## rplY Large ribosomal subunit protein bL25 in Helicobacter pylori [Q9ZJC4]

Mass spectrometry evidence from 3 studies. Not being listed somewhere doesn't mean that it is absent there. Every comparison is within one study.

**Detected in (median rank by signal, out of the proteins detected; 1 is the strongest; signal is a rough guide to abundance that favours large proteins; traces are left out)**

• cultured cells  no. 76 of 1100 (3 studies, 61 to 97)

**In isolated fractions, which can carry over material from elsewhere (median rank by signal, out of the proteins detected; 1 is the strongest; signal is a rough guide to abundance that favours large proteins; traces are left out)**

• cultured cells, shaving supernatant  no. 50 of 800 (1 study)

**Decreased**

• trypsin shaving vs no trypsin, 30 min, unfixed cells [shaving supernatant of live Helicobacter pylori strain J99 cells]: 1.7-fold (n=4)